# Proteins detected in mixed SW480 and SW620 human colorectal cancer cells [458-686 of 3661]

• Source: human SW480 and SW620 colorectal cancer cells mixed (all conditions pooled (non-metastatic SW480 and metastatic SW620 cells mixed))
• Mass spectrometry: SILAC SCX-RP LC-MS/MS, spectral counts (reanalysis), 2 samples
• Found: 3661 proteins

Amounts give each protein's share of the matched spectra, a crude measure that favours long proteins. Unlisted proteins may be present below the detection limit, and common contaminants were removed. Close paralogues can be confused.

| Rank | Gene name | Protein | Amount (%) | Seen in |
| --- | --- | --- | --- | --- |
| 458 | RECQL | ATP-dependent DNA helicase Q1 | 0.054 | 2/2 |
| 459 | RPLP0 | Large ribosomal subunit protein uL10 | 0.054 | 2/2 |
| 460 | CBX3 | Chromobox protein homolog 3 | 0.053 | 2/2 |
| 461 | FAM120A | Constitutive coactivator of PPAR-gamma-like protein 1 | 0.053 | 2/2 |
| 462 | OLA1 | Obg-like ATPase 1 | 0.053 | 2/2 |
| 463 | MYO1C | Unconventional myosin-Ic | 0.053 | 2/2 |
| 464 | DNAJC7 | DnaJ homolog subfamily C member 7 | 0.053 | 2/2 |
| 465 | RPS9 | Small ribosomal subunit protein uS4 | 0.053 | 2/2 |
| 466 | USP9X | Ubiquitin carboxyl-terminal hydrolase 9X | 0.053 | 2/2 |
| 467 | SRSF3 | Serine/arginine-rich splicing factor 3 | 0.053 | 2/2 |
| 468 | HARS1 | Histidine--tRNA ligase, cytoplasmic | 0.053 | 2/2 |
| 469 | RAB7A | Ras-related protein Rab-7a | 0.053 | 2/2 |
| 470 | HK1 | Hexokinase-1 | 0.052 | 2/2 |
| 471 | DNM1L | Dynamin-1-like protein | 0.052 | 2/2 |
| 472 | ANP32A | Acidic leucine-rich nuclear phosphoprotein 32 family member A | 0.052 | 2/2 |
| 473 | CTNNB1 | Catenin beta-1 | 0.052 | 2/2 |
| 474 | CLINT1 | Clathrin interactor 1 | 0.052 | 2/2 |
| 475 | RPS11 | Small ribosomal subunit protein uS17 | 0.052 | 2/2 |
| 476 | XRN2 | 5'-3' exoribonuclease 2 | 0.052 | 2/2 |
| 477 | ALYREF | THO complex subunit 4 | 0.052 | 2/2 |
| 478 | RANBP1 | Ran-specific GTPase-activating protein | 0.052 | 2/2 |
| 479 | YWHAH | 14-3-3 protein eta | 0.052 | 2/2 |
| 480 | VASP | Vasodilator-stimulated phosphoprotein | 0.052 | 2/2 |
| 481 | RPL18A | Large ribosomal subunit protein eL20 | 0.051 | 2/2 |
| 482 | ACAT2 | Acetyl-CoA acetyltransferase, cytosolic | 0.051 | 2/2 |
| 483 | DNM2 | Dynamin-2 | 0.051 | 2/2 |
| 484 | SRRM2 | Serine/arginine repetitive matrix protein 2 | 0.051 | 2/2 |
| 485 | USP7 | Ubiquitin carboxyl-terminal hydrolase 7 | 0.051 | 2/2 |
| 486 | CTPS1 | CTP synthase 1 | 0.051 | 2/2 |
| 487 | PRKAR2A | cAMP-dependent protein kinase type II-alpha regulatory subunit | 0.051 | 2/2 |
| 488 | TMSB10 | Thymosin beta-10 | 0.051 | 2/2 |
| 489 | ALDH7A1 | Alpha-aminoadipic semialdehyde dehydrogenase | 0.051 | 2/2 |
| 490 | PHB1 | Prohibitin 1 | 0.051 | 2/2 |
| 491 | SARS1 | Serine--tRNA ligase, cytoplasmic | 0.051 | 2/2 |
| 492 | DIS3 | Exosome complex exonuclease RRP44 | 0.051 | 2/2 |
| 493 | CLIC1 | Chloride intracellular channel protein 1 | 0.051 | 2/2 |
| 494 | FKBP1A | Peptidyl-prolyl cis-trans isomerase FKBP1A | 0.051 | 2/2 |
| 495 | PSMD12 | 26S proteasome non-ATPase regulatory subunit 12 | 0.051 | 2/2 |
| 496 | ARCN1 | Coatomer subunit delta | 0.051 | 2/2 |
| 497 | SBDS | Ribosome maturation protein SBDS | 0.051 | 2/2 |
| 498 | PYGL | Glycogen phosphorylase, liver form | 0.051 | 2/2 |
| 499 | NAP1L4 | Nucleosome assembly protein 1-like 4 | 0.051 | 2/2 |
| 500 | RPL28 | Large ribosomal subunit protein eL28 | 0.05 | 2/2 |
| 501 | BUB3 | Mitotic checkpoint protein BUB3 | 0.05 | 2/2 |
| 502 | RPL30 | Large ribosomal subunit protein eL30 | 0.05 | 2/2 |
| 503 | NAMPT | Nicotinamide phosphoribosyltransferase | 0.05 | 2/2 |
| 504 | XPO1 | Exportin-1 | 0.05 | 2/2 |
| 505 | CAPN2 | Calpain-2 catalytic subunit | 0.05 | 2/2 |
| 506 | USP5 | Ubiquitin carboxyl-terminal hydrolase 5 | 0.05 | 2/2 |
| 507 | TCERG1 | Transcription elongation regulator 1 | 0.05 | 2/2 |
| 508 | RPL14 | Large ribosomal subunit protein eL14 | 0.05 | 2/2 |
| 509 | DNAJA1 | DnaJ homolog subfamily A member 1 | 0.05 | 2/2 |
| 510 | RPL18 | Large ribosomal subunit protein eL18 | 0.05 | 2/2 |
| 511 | SET | Protein SET | 0.05 | 2/2 |
| 512 | MCCC2 | Methylcrotonoyl-CoA carboxylase beta chain, mitochondrial | 0.05 | 2/2 |
| 513 | NCAPD2 | Condensin complex subunit 1 | 0.05 | 2/2 |
| 514 | HNRNPAB | Heterogeneous nuclear ribonucleoprotein A/B | 0.049 | 2/2 |
| 515 | RPL10 | Large ribosomal subunit protein uL16 | 0.049 | 2/2 |
| 516 | TCEA1 | Transcription elongation factor A protein 1 | 0.049 | 2/2 |
| 517 | ELAVL1 | ELAV-like protein 1 | 0.049 | 2/2 |
| 518 | RPS2 | Small ribosomal subunit protein uS5 | 0.049 | 2/2 |
| 519 | HADHB | Trifunctional enzyme subunit beta, mitochondrial | 0.049 | 2/2 |
| 520 | EIF4H | Eukaryotic translation initiation factor 4H | 0.049 | 2/2 |
| 521 | ST13P5 | Putative protein FAM10A5 | 0.049 | 2/2 |
| 522 | OAT | Ornithine aminotransferase, mitochondrial | 0.049 | 2/2 |
| 523 | GSPT1 | Eukaryotic peptide chain release factor GTP-binding subunit ERF3A | 0.049 | 2/2 |
| 524 | POLR2A | DNA-directed RNA polymerase II subunit RPB1 | 0.048 | 2/2 |
| 525 | SLC2A3 | Solute carrier family 2, facilitated glucose transporter member 3 | 0.048 | 2/2 |
| 526 | DDX19A | ATP-dependent RNA helicase DDX19A | 0.048 | 2/2 |
| 527 | CBR1 | Carbonyl reductase [NADPH] 1 | 0.048 | 2/2 |
| 528 | MDH1 | Malate dehydrogenase, cytoplasmic | 0.048 | 2/2 |
| 529 | SEPTIN2 | Septin-2 | 0.048 | 2/2 |
| 530 | EIF1 | Eukaryotic translation initiation factor 1 | 0.048 | 2/2 |
| 531 | CLUH | Clustered mitochondria protein homolog | 0.047 | 2/2 |
| 532 | NASP | Nuclear autoantigenic sperm protein | 0.047 | 2/2 |
| 533 | LARP1 | La-related protein 1 | 0.047 | 2/2 |
| 534 | RPS16 | Small ribosomal subunit protein uS9 | 0.047 | 2/2 |
| 535 | G3BP1 | Ras GTPase-activating protein-binding protein 1 | 0.047 | 2/2 |
| 536 | MAT2A | S-adenosylmethionine synthase isoform type-2 | 0.047 | 2/2 |
| 537 | PSMD13 | 26S proteasome non-ATPase regulatory subunit 13 | 0.047 | 2/2 |
| 538 | GLS | Glutaminase kidney isoform, mitochondrial | 0.047 | 2/2 |
| 539 | ATP6V1B2 | V-type proton ATPase subunit B, brain isoform | 0.047 | 2/2 |
| 540 | RPS14 | Small ribosomal subunit protein uS11 | 0.047 | 2/2 |
| 541 | AGPS | Alkyldihydroxyacetonephosphate synthase, peroxisomal | 0.047 | 2/2 |
| 542 | CSNK2A1 | Casein kinase II subunit alpha | 0.047 | 2/2 |
| 543 | RPL21 | Large ribosomal subunit protein eL21 | 0.047 | 2/2 |
| 544 | GNAI2 | Guanine nucleotide-binding protein G(i) subunit alpha-2 | 0.046 | 2/2 |
| 545 | SQSTM1 | Sequestosome-1 | 0.046 | 2/2 |
| 546 | CAPN1 | Calpain-1 catalytic subunit | 0.046 | 2/2 |
| 547 | OXR1 | Oxidation resistance protein 1 | 0.046 | 2/2 |
| 548 | CARS1 | Cysteine--tRNA ligase, cytoplasmic | 0.046 | 2/2 |
| 549 | NANS | N-acetylneuraminate-9-phosphate synthase | 0.046 | 2/2 |
| 550 | RPS24 | Small ribosomal subunit protein eS24 | 0.046 | 2/2 |
| 551 | APEH | Acylamino-acid-releasing enzyme | 0.046 | 2/2 |
| 552 | SLC25A13 | Electrogenic aspartate/glutamate antiporter SLC25A13, mitochondrial | 0.046 | 2/2 |
| 553 | TIMM44 | Mitochondrial import inner membrane translocase subunit TIM44 | 0.046 | 2/2 |
| 554 | PDHB | Pyruvate dehydrogenase E1 component subunit beta, mitochondrial | 0.046 | 2/2 |
| 555 | LIMA1 | LIM domain and actin-binding protein 1 | 0.046 | 2/2 |
| 556 | EFHD2 | EF-hand domain-containing protein D2 | 0.046 | 2/2 |
| 557 | CTNND1 | Catenin delta-1 | 0.046 | 2/2 |
| 558 | FH | Fumarate hydratase, mitochondrial | 0.045 | 2/2 |
| 559 | VPS35 | Vacuolar protein sorting-associated protein 35 | 0.045 | 2/2 |
| 560 | SDHA | Succinate dehydrogenase [ubiquinone] flavoprotein subunit, mitochondrial | 0.045 | 2/2 |
| 561 | EIF3G | Eukaryotic translation initiation factor 3 subunit G | 0.045 | 2/2 |
| 562 | TUBB4B | Tubulin beta-4B chain | 0.045 | 2/2 |
| 563 | RPRD1B | Regulation of nuclear pre-mRNA domain-containing protein 1B | 0.045 | 2/2 |
| 564 | PPL | Periplakin | 0.045 | 2/2 |
| 565 | RBP1 | Retinol-binding protein 1 | 0.045 | 2/2 |
| 566 | RAD50 | DNA repair protein RAD50 | 0.044 | 2/2 |
| 567 | ALDH2 | Aldehyde dehydrogenase, mitochondrial | 0.044 | 2/2 |
| 568 | TNKS1BP1 | 182 kDa tankyrase-1-binding protein | 0.044 | 2/2 |
| 569 | SFXN1 | Sideroflexin-1 | 0.044 | 2/2 |
| 570 | CTSD | Cathepsin D | 0.044 | 2/2 |
| 571 | TRAP1 | Heat shock protein 75 kDa, mitochondrial | 0.044 | 2/2 |
| 572 | GLRX3 | Glutaredoxin-3 | 0.044 | 2/2 |
| 573 | PSIP1 | PC4 and SFRS1-interacting protein | 0.044 | 2/2 |
| 574 | CHCHD3 | MICOS complex subunit MIC19 | 0.044 | 2/2 |
| 575 | RPS10 | Small ribosomal subunit protein eS10 | 0.044 | 2/2 |
| 576 | TALDO1 | Transaldolase | 0.044 | 2/2 |
| 577 | LETM1 | Mitochondrial proton/calcium exchanger protein | 0.044 | 2/2 |
| 578 | SYK | Tyrosine-protein kinase SYK | 0.044 | 2/2 |
| 579 | RPL35 | Large ribosomal subunit protein uL29 | 0.044 | 2/2 |
| 580 | SF3A2 | Splicing factor 3A subunit 2 | 0.044 | 2/2 |
| 581 | MDC1 | Mediator of DNA damage checkpoint protein 1 | 0.044 | 2/2 |
| 582 | TXNDC5 | Thioredoxin domain-containing protein 5 | 0.044 | 2/2 |
| 583 | EML4 | Echinoderm microtubule-associated protein-like 4 | 0.043 | 2/2 |
| 584 | H1-0 | Histone H1.0 | 0.043 | 2/2 |
| 585 | CSTB | Cystatin-B | 0.043 | 2/2 |
| 586 | RPS27A | Ubiquitin-ribosomal protein eS31 fusion protein | 0.043 | 2/2 |
| 587 | EDC4 | Enhancer of mRNA-decapping protein 4 | 0.043 | 2/2 |
| 588 | HNRNPF | Heterogeneous nuclear ribonucleoprotein F | 0.043 | 2/2 |
| 589 | DPP3 | Dipeptidyl peptidase 3 | 0.043 | 2/2 |
| 590 | ACTR2 | Actin-related protein 2 | 0.043 | 2/2 |
| 591 | TNS3 | Tensin-3 | 0.043 | 1/2 |
| 592 | SNX6 | Sorting nexin-6 | 0.043 | 2/2 |
| 593 | RBM14 | RNA-binding protein 14 | 0.043 | 2/2 |
| 594 | TBCB | Tubulin-folding cofactor B | 0.043 | 2/2 |
| 595 | NKD1 | Protein naked cuticle homolog 1 | 0.043 | 2/2 |
| 596 | DNAJC8 | DnaJ homolog subfamily C member 8 | 0.043 | 2/2 |
| 597 | DSTN | Destrin | 0.043 | 2/2 |
| 598 | SERPINB1 | Leukocyte elastase inhibitor | 0.043 | 2/2 |
| 599 | SART1 | U4/U6.U5 tri-snRNP-associated protein 1 | 0.043 | 2/2 |
| 600 | RPS17 | Small ribosomal subunit protein eS17 | 0.043 | 2/2 |
| 601 | ETFA | Electron transfer flavoprotein subunit alpha, mitochondrial | 0.043 | 2/2 |
| 602 | ITGA6 | Integrin alpha-6 | 0.042 | 2/2 |
| 603 | DCTN2 | Dynactin subunit 2 | 0.042 | 2/2 |
| 604 | RPL29 | Large ribosomal subunit protein eL29 | 0.042 | 2/2 |
| 605 | THOP1 | Thimet oligopeptidase | 0.042 | 2/2 |
| 606 | NEDD8 | Ubiquitin-like protein NEDD8 | 0.042 | 2/2 |
| 607 | TMED10 | Transmembrane emp24 domain-containing protein 10 | 0.042 | 2/2 |
| 608 | SRSF6 | Serine/arginine-rich splicing factor 6 | 0.042 | 2/2 |
| 609 | STAU1 | Double-stranded RNA-binding protein Staufen homolog 1 | 0.042 | 2/2 |
| 610 | STAT1 | Signal transducer and activator of transcription 1-alpha/beta | 0.042 | 2/2 |
| 611 | RALY | RNA-binding protein Raly | 0.042 | 2/2 |
| 612 | HK2 | Hexokinase-2 | 0.042 | 2/2 |
| 613 | SEPTIN7 | Septin-7 | 0.042 | 2/2 |
| 614 | RPA1 | Replication protein A 70 kDa DNA-binding subunit | 0.042 | 2/2 |
| 615 | CCAR1 | Cell division cycle and apoptosis regulator protein 1 | 0.042 | 2/2 |
| 616 | RPS28 | Small ribosomal subunit protein eS28 | 0.042 | 2/2 |
| 617 | AIMP1 | Aminoacyl tRNA synthase complex-interacting multifunctional protein 1 | 0.042 | 2/2 |
| 618 | SEC24C | Protein transport protein Sec24C | 0.042 | 2/2 |
| 619 | RPL38 | Large ribosomal subunit protein eL38 | 0.041 | 2/2 |
| 620 | UGDH | UDP-glucose 6-dehydrogenase | 0.041 | 2/2 |
| 621 | UBE2L3 | Ubiquitin-conjugating enzyme E2 L3 | 0.041 | 2/2 |
| 622 | OSBP | Oxysterol-binding protein 1 | 0.041 | 2/2 |
| 623 | TBL3 | Transducin beta-like protein 3 | 0.041 | 2/2 |
| 624 | RPL15 | Large ribosomal subunit protein eL15 | 0.041 | 2/2 |
| 625 | RPL36A | Large ribosomal subunit protein eL42 | 0.041 | 2/2 |
| 626 | CAPZA2 | F-actin-capping protein subunit alpha-2 | 0.041 | 2/2 |
| 627 | MSH6 | DNA mismatch repair protein Msh6 | 0.041 | 2/2 |
| 628 | SPAG9 | C-Jun-amino-terminal kinase-interacting protein 4 | 0.041 | 2/2 |
| 629 | DNAJB1 | DnaJ homolog subfamily B member 1 | 0.041 | 2/2 |
| 630 | PSMD11 | 26S proteasome non-ATPase regulatory subunit 11 | 0.041 | 2/2 |
| 631 | NQO1 | NAD(P)H dehydrogenase [quinone] 1 | 0.041 | 2/2 |
| 632 | HPRT1 | Hypoxanthine-guanine phosphoribosyltransferase | 0.041 | 2/2 |
| 633 | DEK | Protein DEK | 0.041 | 2/2 |
| 634 | NUP210 | Nuclear pore membrane glycoprotein 210 | 0.041 | 2/2 |
| 635 | ACO2 | Aconitate hydratase, mitochondrial | 0.04 | 2/2 |
| 636 | PCMT1 | Protein-L-isoaspartate(D-aspartate) O-methyltransferase | 0.04 | 2/2 |
| 637 | TAGLN2 | Transgelin-2 | 0.04 | 2/2 |
| 638 | MTCH2 | Mitochondrial carrier homolog 2 | 0.04 | 2/2 |
| 639 | ANXA11 | Annexin A11 | 0.04 | 2/2 |
| 640 | TMOD3 | Tropomodulin-3 | 0.04 | 2/2 |
| 641 | LMO7 | LIM domain only protein 7 | 0.04 | 2/2 |
| 642 | MYL6 | Myosin light polypeptide 6 | 0.04 | 2/2 |
| 643 | SART3 | Spliceosome associated factor 3, U4/U6 recycling protein | 0.04 | 2/2 |
| 644 | SYAP1 | Synapse-associated protein 1 | 0.04 | 2/2 |
| 645 | ATP6V1A | V-type proton ATPase catalytic subunit A | 0.04 | 2/2 |
| 646 | PSMD6 | 26S proteasome non-ATPase regulatory subunit 6 | 0.04 | 2/2 |
| 647 | NDUFS1 | NADH-ubiquinone oxidoreductase 75 kDa subunit, mitochondrial | 0.04 | 2/2 |
| 648 | CDK1 | Cyclin-dependent kinase 1 | 0.04 | 2/2 |
| 649 | ZC3H15 | Zinc finger CCCH domain-containing protein 15 | 0.04 | 2/2 |
| 650 | NSDHL | Sterol-4-alpha-carboxylate 3-dehydrogenase, decarboxylating | 0.039 | 2/2 |
| 651 | PYCR1 | Pyrroline-5-carboxylate reductase 1, mitochondrial | 0.039 | 2/2 |
| 652 | HDGF | Hepatoma-derived growth factor | 0.039 | 2/2 |
| 653 | HMGB3 | High mobility group protein B3 | 0.039 | 2/2 |
| 654 | PLS3 | Plastin-3 | 0.039 | 2/2 |
| 655 | EIF6 | Eukaryotic translation initiation factor 6 | 0.039 | 2/2 |
| 656 | SHTN1 | Shootin-1 | 0.039 | 2/2 |
| 657 | POLR2B | DNA-directed RNA polymerase II subunit RPB2 | 0.039 | 2/2 |
| 658 | SF3A3 | Splicing factor 3A subunit 3 | 0.039 | 2/2 |
| 659 | TFAM | Transcription factor A, mitochondrial | 0.039 | 2/2 |
| 660 | MCTS1 | Malignant T-cell-amplified sequence 1 | 0.039 | 2/2 |
| 661 | H1-4 | Histone H1.4 | 0.039 | 2/2 |
| 662 | FTSJ3 | pre-rRNA 2'-O-ribose RNA methyltransferase FTSJ3 | 0.039 | 2/2 |
| 663 | FDPS | Farnesyl pyrophosphate synthase | 0.039 | 2/2 |
| 664 | OSBPL8 | Oxysterol-binding protein-related protein 8 | 0.039 | 2/2 |
| 665 | RBM28 | RNA-binding protein 28 | 0.039 | 2/2 |
| 666 | H1-10 | Histone H1.10 | 0.039 | 2/2 |
| 667 | HMGA1 | High mobility group protein HMG-I/HMG-Y | 0.038 | 2/2 |
| 668 | PRP4K | Serine/threonine-protein kinase PRP4 homolog | 0.038 | 2/2 |
| 669 | BLVRA | Biliverdin reductase A | 0.038 | 2/2 |
| 670 | DHX36 | ATP-dependent DNA/RNA helicase DHX36 | 0.038 | 2/2 |
| 671 | ALDH9A1 | 4-trimethylaminobutyraldehyde dehydrogenase | 0.038 | 2/2 |
| 672 | PKP3 | Plakophilin-3 | 0.038 | 2/2 |
| 673 | PGM1 | Phosphoglucomutase-1 | 0.038 | 2/2 |
| 674 | ITPR2 | Inositol 1,4,5-trisphosphate-gated calcium channel ITPR2 | 0.038 | 2/2 |
| 675 | PRMT1 | Protein arginine N-methyltransferase 1 | 0.038 | 2/2 |
| 676 | MTA2 | Metastasis-associated protein MTA2 | 0.038 | 2/2 |
| 677 | U2AF2 | Splicing factor U2AF 65 kDa subunit | 0.038 | 2/2 |
| 678 | SUPT5H | Transcription elongation factor SPT5 | 0.038 | 2/2 |
| 679 | TBCA | Tubulin-specific chaperone A | 0.038 | 2/2 |
| 680 | RBM39 | RNA-binding protein 39 | 0.038 | 2/2 |
| 681 | TNPO1 | Transportin-1 | 0.038 | 2/2 |
| 682 | ETF1 | Eukaryotic peptide chain release factor subunit 1 | 0.037 | 2/2 |
| 683 | CALU | Calumenin | 0.037 | 2/2 |
| 684 | HMGN2 | Non-histone chromosomal protein HMG-17 | 0.037 | 2/2 |
| 685 | SPTBN2 | Spectrin beta chain, non-erythrocytic 2 | 0.037 | 2/2 |
| 686 | NUP214 | Nuclear pore complex protein Nup214 | 0.037 | 2/2 |